## PC 41:5

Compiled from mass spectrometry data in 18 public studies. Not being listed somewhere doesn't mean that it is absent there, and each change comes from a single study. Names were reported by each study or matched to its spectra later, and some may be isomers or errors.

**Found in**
* blood plasma (Homo sapiens) | 4 studies
* skeletal muscle (Mus musculus) | 2 studies
* basal ganglia (Mus musculus) | 2 studies
* cerebellum (Mus musculus) | 2 studies
* hypothalamus (Mus musculus) | 2 studies
* medulla (Mus musculus) | 2 studies
* midbrain (Mus musculus) | 2 studies
* pons (Mus musculus) | 2 studies
* thalamus (Mus musculus) | 2 studies
* skeletal muscle (Danio rerio) | 1 study
* blood serum (Homo sapiens) | 1 study
* GSC 8-11 cells (Homo sapiens) | 1 study
* prostate (Homo sapiens) | 1 study
* MIA PaCa-2 cells (Homo sapiens) | 1 study
* adrenal gland (Mus musculus) | 1 study
* liver (Mus musculus) | 1 study
* kidney (Mus musculus) | 1 study
* cerebral cortex (Mus musculus) | 1 study
* hippocampus (Mus musculus) | 1 study
* olfactory bulb (Mus musculus) | 1 study
* heart (Mus musculus) | 1 study
* mPDAC1 cells (Mus musculus) | 1 study
* pancreatic cancer cells (Mus musculus) | 1 study
* blood plasma (Rattus norvegicus) | 1 study
* supraspinatus muscle (Rattus norvegicus) | 1 study

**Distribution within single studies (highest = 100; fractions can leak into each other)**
* Mus musculus: hypothalamus 100, thalamus 81, basal ganglia 80, midbrain 74, down to olfactory bulb 26

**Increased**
* plasma of female mice with experimental autoimmune encephalomyelitis; lauric acid-rich diet vs normal chow, both with vehicle: 2.2-fold (n=9)
* KrasG12D; Trp53-null mouse pancreatic ductal adenocarcinoma cells (mPDAC1) cultured in TIFM supplemented with 1.149 mM arginine vs KrasG12D; Trp53-null mouse pancreatic ductal adenocarcinoma cells (mPDAC1) cultured in TIFM; arginine supplementation (1.149 mM) vs none, in TIFM with lipid-replete serum: 2.1-fold (n=3)

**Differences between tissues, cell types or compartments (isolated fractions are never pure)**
* brain regions of 92-week-old wild-type C57BL/6N mice; cerebellum vs cerebral cortex: 2.8-fold lower (n=16)
* brain regions of 92-week-old wild-type C57BL/6N mice; olfactory bulb vs cerebral cortex: 2.7-fold lower (n=15)